Glycine N-acyltransferase-like protein (LOC100518644) in Sus scrofa

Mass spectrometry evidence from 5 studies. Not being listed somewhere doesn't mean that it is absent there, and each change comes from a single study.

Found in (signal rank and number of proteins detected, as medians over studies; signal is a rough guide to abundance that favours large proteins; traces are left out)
- kidney	no. 77 of 3300 (1 study)
- glomerulus	no. 110 of 1400 (1 study)
- liver	no. 800 of 3700 (2 studies, 230 to 1400)

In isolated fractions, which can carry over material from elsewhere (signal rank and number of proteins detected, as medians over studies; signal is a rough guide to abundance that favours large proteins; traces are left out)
- liver, microsomes	no. 300 of 1600 (1 study)